# SM 43:4;O3

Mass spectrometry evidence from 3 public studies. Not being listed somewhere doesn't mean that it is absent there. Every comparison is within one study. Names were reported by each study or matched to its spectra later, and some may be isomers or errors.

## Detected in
  whole body (Haemonchus contortus) | 1 study
  CD8+ T cells (Mus musculus) | 1 study
  mPDAC1 cells (Mus musculus) | 1 study
  pancreatic cancer cells (Mus musculus) | 1 study

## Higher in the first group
  phosphoethanolamine (1 day) vs control medium, in activated OT-I CD8+ T cells from mice expanded in culture: 1.6× (n=5)
  phosphoethanolamine (3 days) vs control medium, in activated OT-I CD8+ T cells from mice expanded in culture: 1.9× (n=5)
  phosphoethanolamine (5 days) vs control medium, in activated OT-I CD8+ T cells from mice expanded in culture: 2.1× (n=5)
  lipid-depleted vs lipid-replete serum, in RPMI, in KrasG12D; Trp53-null mouse pancreatic ductal adenocarcinoma cells (mPDAC1) cultured in RPMI-1640: 3.1× (n=3)